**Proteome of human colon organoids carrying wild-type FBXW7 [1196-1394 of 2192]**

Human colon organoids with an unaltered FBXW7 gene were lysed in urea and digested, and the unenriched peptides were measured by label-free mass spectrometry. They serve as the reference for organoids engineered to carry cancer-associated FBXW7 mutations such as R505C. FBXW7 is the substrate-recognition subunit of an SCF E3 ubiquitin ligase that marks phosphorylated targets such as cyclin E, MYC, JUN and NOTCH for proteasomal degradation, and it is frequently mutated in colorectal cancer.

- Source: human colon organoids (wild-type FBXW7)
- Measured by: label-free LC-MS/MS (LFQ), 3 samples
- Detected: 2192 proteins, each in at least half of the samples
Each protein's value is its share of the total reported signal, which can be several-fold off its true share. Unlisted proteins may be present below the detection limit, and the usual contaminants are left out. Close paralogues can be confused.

1196. PFDN5, Prefoldin subunit 5: 0.012%
1197. CPSF6, Cleavage and polyadenylation specificity factor subunit 6: 0.012%
1198. ERP44, Endoplasmic reticulum resident protein 44: 0.012%
1199. GMFB, Glia maturation factor beta: 0.012%
1200. COPS3, COP9 signalosome complex subunit 3: 0.012%
1201. PGRMC1, Membrane-associated progesterone receptor component 1: 0.012%
1202. IDI1, Isopentenyl-diphosphate Delta-isomerase 1: 0.012%
1203. SAFB2, Scaffold attachment factor B2: 0.012%
1204. PRRC1, Protein PRRC1: 0.012%
1205. LAMTOR5, Ragulator complex protein LAMTOR5: 0.012%, found in 2 of 3
1206. IAH1, Isoamyl acetate-hydrolyzing esterase 1 homolog: 0.011%
1207. TOMM22, Mitochondrial import receptor subunit TOM22 homolog: 0.011%
1208. TSNAX, Translin-associated protein X: 0.011%
1209. GET3, ATPase GET3: 0.011%
1210. ATP6V1B2, V-type proton ATPase subunit B, brain isoform: 0.011%
1211. COPS2, COP9 signalosome complex subunit 2: 0.011%
1212. MYO1D, Unconventional myosin-Id: 0.011%
1213. WDFY1, WD repeat and FYVE domain-containing protein 1: 0.011%
1214. ALDH3A2, Aldehyde dehydrogenase family 3 member A2: 0.011%
1215. CSK, Tyrosine-protein kinase CSK: 0.011%
1216. ZYX, Zyxin: 0.011%
1217. XRN2, 5'-3' exoribonuclease 2: 0.011%
1218. SQOR, Sulfide:quinone oxidoreductase, mitochondrial: 0.011%
1219. UBA3, NEDD8-activating enzyme E1 catalytic subunit: 0.011%
1220. ARHGAP18, Rho GTPase-activating protein 18: 0.011%
1221. MPRIP, Myosin phosphatase Rho-interacting protein: 0.011%
1222. NUP205, Nuclear pore complex protein Nup205: 0.011%
1223. BDH2, Dehydrogenase/reductase SDR family member 6: 0.011%
1224. GSTT1, Glutathione S-transferase theta-1: 0.011%
1225. SAR1B, Small COPII coat GTPase SAR1B: 0.011%, found in 2 of 3
1226. POLR2H, DNA-directed RNA polymerases I, II, and III subunit RPABC3: 0.011%
1227. RCN2, Reticulocalbin-2: 0.011%
1228. ZC3H15, Zinc finger CCCH domain-containing protein 15: 0.011%
1229. TNS3, Tensin-3: 0.011%
1230. ACADVL, Very long-chain specific acyl-CoA dehydrogenase, mitochondrial: 0.011%
1231. CTSE, Cathepsin E: 0.011%
1232. SNX5, Sorting nexin-5: 0.011%
1233. HTT, Huntingtin: 0.011%
1234. DIABLO, Diablo IAP-binding mitochondrial protein: 0.011%, found in 2 of 3
1235. VTA1, Vacuolar protein sorting-associated protein VTA1 homolog: 0.011%
1236. MOB1A/MOB1B, MOB kinase activator 1A: 0.011%
1237. ASPH, Aspartyl/asparaginyl beta-hydroxylase: 0.011%
1238. COL18A1, Collagen alpha-1(XVIII) chain: 0.011%
1239. PITRM1, Presequence protease, mitochondrial: 0.011%
1240. FN3K, Fructosamine-3-kinase: 0.011%
1241. GRB2, Growth factor receptor-bound protein 2: 0.011%
1242. ARHGAP1, Rho GTPase-activating protein 1: 0.011%
1243. PFKM, ATP-dependent 6-phosphofructokinase, muscle type: 0.011%
1244. OPLAH, 5-oxoprolinase: 0.011%
1245. GNPNAT1, Glucosamine 6-phosphate N-acetyltransferase: 0.011%
1246. SAE1, SUMO-activating enzyme subunit 1: 0.011%
1247. TRIP10, Cdc42-interacting protein 4: 0.011%
1248. HDGFL2, Hepatoma-derived growth factor-related protein 2: 0.011%
1249. GMPR2, GMP reductase 2: 0.011%
1250. SLK, STE20-like serine/threonine-protein kinase: 0.011%
1251. SLC25A10, Mitochondrial dicarboxylate carrier: 0.011%
1252. ELOC, Elongin-C: 0.011%
1253. FBXO2, F-box only protein 2: 0.011%
1254. PRMT5, Protein arginine N-methyltransferase 5: 0.011%
1255. KCMF1, E3 ubiquitin-protein ligase KCMF1: 0.011%
1256. TSPAN8, Tetraspanin-8: 0.011%
1257. K4EN11, GAPDH: 0.011%
1258. SNRPC, U1 small nuclear ribonucleoprotein C: 0.011%
1259. RANBP2, E3 SUMO-protein ligase RanBP2: 0.011%
1260. SMC3, Structural maintenance of chromosomes protein 3: 0.011%
1261. ARPC5L, Actin-related protein 2/3 complex subunit 5-like protein: 0.011%
1262. IGBP1, Immunoglobulin-binding protein 1: 0.011%
1263. LY75, Lymphocyte antigen 75: 0.011%
1264. SF3A2, Splicing factor 3A subunit 2: 0.011%
1265. OSBP, Oxysterol-binding protein 1: 0.011%
1266. STK3, Serine/threonine-protein kinase 3: 0.011%
1267. STAT3, Signal transducer and activator of transcription 3: 0.011%
1268. GCN1, Stalled ribosome sensor GCN1: 0.011%
1269. CAVIN1, Caveolae-associated protein 1: 0.011%
1270. DLG1, Disks large homolog 1: 0.011%
1271. PTGES2, Prostaglandin E synthase 2: 0.011%
1272. PPIH, Peptidyl-prolyl cis-trans isomerase H: 0.011%
1273. NUP50, Nuclear pore complex protein Nup50: 0.011%
1274. PGAM5, Serine/threonine-protein phosphatase PGAM5, mitochondrial: 0.011%
1275. DDX46, Probable ATP-dependent RNA helicase DDX46: 0.011%
1276. U2SURP, U2 snRNP-associated SURP motif-containing protein: 0.011%
1277. BAIAP2, BAR/IMD domain-containing adapter protein 2: 0.01%
1278. CPPED1, Serine/threonine-protein phosphatase CPPED1: 0.01%
1279. ETHE1, Persulfide dioxygenase ETHE1, mitochondrial: 0.01%
1280. NCBP1, Nuclear cap-binding protein subunit 1: 0.01%
1281. FAHD2A/FAHD2B, Oxaloacetate tautomerase FAHD2A, mitochondrial: 0.01%
1282. ATP2A2, Sarcoplasmic/endoplasmic reticulum calcium ATPase 2: 0.01%
1283. AP3B1, AP-3 complex subunit beta-1: 0.01%
1284. GCA, Grancalcin: 0.01%
1285. TM9SF4, Transmembrane 9 superfamily member 4: 0.01%
1286. LSS, Lanosterol synthase: 0.01%
1287. SLC12A2, Solute carrier family 12 member 2: 0.01%
1288. TRAP1, Heat shock protein 75 kDa, mitochondrial: 0.01%
1289. ATOX1, Copper transport protein ATOX1: 0.01%
1290. HCFC1, Host cell factor 1: 0.01%
1291. H1-2/H1-4, Histone H1.2: 0.01%
1292. SDHB, Succinate dehydrogenase [ubiquinone] iron-sulfur subunit, mitochondrial: 0.01%
1293. PRPSAP1, Phosphoribosyl pyrophosphate synthase-associated protein 1: 0.01%
1294. PRPF40A, Pre-mRNA-processing factor 40 homolog A: 0.01%
1295. PPP1CC, Serine/threonine-protein phosphatase PP1-gamma catalytic subunit: 0.01%
1296. NDUFA5, NADH dehydrogenase [ubiquinone] 1 alpha subcomplex subunit 5: 0.01%
1297. FDFT1, Squalene synthase: 0.01%
1298. NIPSNAP1, Protein NipSnap homolog 1: 0.01%
1299. ARFGEF1, Brefeldin A-inhibited guanine nucleotide-exchange protein 1: 0.01%
1300. PDZD11, PDZ domain-containing protein 11: 0.01%
1301. BZW2, eIF5-mimic protein 1: 0.01%
1302. TIAL1, Nucleolysin TIAR: 0.01%
1303. SIAE, Sialate O-acetylesterase: 0.01%
1304. DSC2, Desmocollin-2: 0.01%
1305. PRKRA, Interferon-inducible double-stranded RNA-dependent protein kinase activator A: 0.01%
1306. ACAT1, Acetyl-CoA acetyltransferase, mitochondrial: 0.01%
1307. TPD52L1, Tumor protein D53: 0.01%
1308. MACROD1, ADP-ribose glycohydrolase MACROD1: 0.01%
1309. CD81, CD81 antigen: 0.01%
1310. FCGBP, IgGFc-binding protein: 0.01%
1311. ARL1, ADP-ribosylation factor-like protein 1: 0.01%
1312. DENR, Density-regulated protein: 0.01%
1313. ZNF207, BUB3-interacting and GLEBS motif-containing protein ZNF207: 0.01%
1314. IQGAP2, Ras GTPase-activating-like protein IQGAP2: 0.01%
1315. HSDL2, Hydroxysteroid dehydrogenase-like protein 2: 0.01%
1316. KPNA6/KPNA5, Importin subunit alpha-7: 0.01%
1317. SKIC8, Superkiller complex protein 8: 0.01%
1318. RAD21, Double-strand-break repair protein rad21 homolog: 0.01%
1319. SEPTIN8, Septin-8: 0.01%
1320. TMPO, Lamina-associated polypeptide 2, isoform alpha: 0.0099%
1321. DHRS7, Dehydrogenase/reductase SDR family member 7: 0.0099%
1322. SLC25A1, Tricarboxylate transport protein, mitochondrial: 0.0099%
1323. DNM1L, Dynamin-1-like protein: 0.0099%
1324. MAP2K2, Dual specificity mitogen-activated protein kinase kinase 2: 0.0099%
1325. OXSR1, Serine/threonine-protein kinase OSR1: 0.0099%
1326. HTATSF1, 17S U2 SnRNP complex component HTATSF1: 0.0099%
1327. GOLGB1, Golgin subfamily B member 1: 0.0099%
1328. NOP56, Nucleolar protein 56: 0.0099%
1329. RBM42, RNA-binding protein 42: 0.0099%
1330. SART1, U4/U6.U5 tri-snRNP-associated protein 1: 0.0099%
1331. SHROOM3, Protein Shroom3: 0.0098%
1332. IVD, Isovaleryl-CoA dehydrogenase, mitochondrial: 0.0098%
1333. ATP5PD, ATP synthase peripheral stalk subunit d, mitochondrial: 0.0098%
1334. GDI1, Rab GDP dissociation inhibitor alpha: 0.0098%
1335. TARS1, Threonine--tRNA ligase 1, cytoplasmic: 0.0098%
1336. ACSS1, Acetyl-coenzyme A synthetase 2-like, mitochondrial: 0.0098%
1337. PCYOX1, Prenylcysteine oxidase 1: 0.0098%
1338. ACSL1, Long-chain-fatty-acid--CoA ligase 1: 0.0097%
1339. ATP6V0D1, V-type proton ATPase subunit d 1: 0.0097%
1340. EPB41L2, Band 4.1-like protein 2: 0.0097%
1341. DNAJB11, DnaJ homolog subfamily B member 11: 0.0097%
1342. SHTN1, Shootin-1: 0.0097%
1343. EXOC4, Exocyst complex component 4: 0.0097%
1344. INPP4B, Inositol polyphosphate 4-phosphatase type II: 0.0097%
1345. TIGAR, Fructose-2,6-bisphosphatase TIGAR: 0.0097%
1346. PLCB3, 1-phosphatidylinositol 4,5-bisphosphate phosphodiesterase beta-3: 0.0097%
1347. THEM6, Protein THEM6: 0.0097%
1348. PPIE, Peptidyl-prolyl cis-trans isomerase E: 0.0097%
1349. PTPN11, Tyrosine-protein phosphatase non-receptor type 11: 0.0097%
1350. PNPO, Pyridoxine-5'-phosphate oxidase: 0.0097%
1351. TCEA1, Transcription elongation factor A protein 1: 0.0097%
1352. TPMT, Thiopurine S-methyltransferase: 0.0097%
1353. UGGT1, UDP-glucose:glycoprotein glucosyltransferase 1: 0.0097%
1354. RAVER1, Ribonucleoprotein PTB-binding 1: 0.0096%
1355. GNL3, Guanine nucleotide-binding protein-like 3: 0.0096%
1356. SEC22B, Vesicle-trafficking protein SEC22b: 0.0096%
1357. MAT2B, Methionine adenosyltransferase 2 subunit beta: 0.0096%
1358. FN3KRP, Ketosamine-3-kinase: 0.0096%
1359. YBX3, Y-box-binding protein 3: 0.0096%
1360. UBE2L3, Ubiquitin-conjugating enzyme E2 L3: 0.0096%
1361. SRRM1, Serine/arginine repetitive matrix protein 1: 0.0096%
1362. EDC4, Enhancer of mRNA-decapping protein 4: 0.0096%
1363. CRK, V-crk sarcoma virus CT10 oncogene-like protein isoform 2: 0.0095%
1364. SERPINH1, Serpin H1: 0.0095%
1365. HPCAL1, Hippocalcin-like protein 1: 0.0095%
1366. SLC25A6, ADP/ATP translocase 3: 0.0095%
1367. LMAN1, Protein ERGIC-53: 0.0095%
1368. OAT, Ornithine aminotransferase, mitochondrial: 0.0095%
1369. PPP1R8, Nuclear inhibitor of protein phosphatase 1: 0.0095%
1370. MSH2, DNA mismatch repair protein Msh2: 0.0095%
1371. RHOA, Transforming protein RhoA: 0.0094%
1372. UBR4, E3 ubiquitin-protein ligase UBR4: 0.0094%
1373. ADSL, Adenylosuccinate lyase: 0.0094%
1374. BLVRA, Biliverdin reductase A: 0.0094%
1375. OSTF1, Osteoclast-stimulating factor 1: 0.0094%
1376. ABHD10, Palmitoyl-protein thioesterase ABHD10, mitochondrial: 0.0094%
1377. AIFM1, Apoptosis-inducing factor 1, mitochondrial: 0.0094%
1378. ARF5, ADP-ribosylation factor 5: 0.0094%
1379. UBA6, Ubiquitin-like modifier-activating enzyme 6: 0.0094%
1380. NAE1, NEDD8-activating enzyme E1 regulatory subunit: 0.0094%
1381. ATP1B3, Sodium/potassium-transporting ATPase subunit beta-3: 0.0094%
1382. HIBCH, 3-hydroxyisobutyryl-CoA hydrolase, mitochondrial: 0.0094%
1383. DRG1, Developmentally-regulated GTP-binding protein 1: 0.0093%
1384. STAT1, Signal transducer and activator of transcription 1-alpha/beta: 0.0093%
1385. GTF2F2, General transcription factor IIF subunit 2: 0.0093%
1386. KIAA1217, Sickle tail protein homolog: 0.0093%
1387. STUB1, E3 ubiquitin-protein ligase CHIP: 0.0093%
1388. EIF3H, Eukaryotic translation initiation factor 3 subunit H: 0.0093%
1389. TMED4, Transmembrane emp24 domain-containing protein 4: 0.0093%
1390. ARPIN, Arpin: 0.0093%
1391. RSPO1, R-spondin-1: 0.0093%
1392. FAH, Fumarylacetoacetase: 0.0093%
1393. CSTF2, Cleavage stimulation factor subunit 2: 0.0093%
1394. FSCN1, Fascin: 0.0092%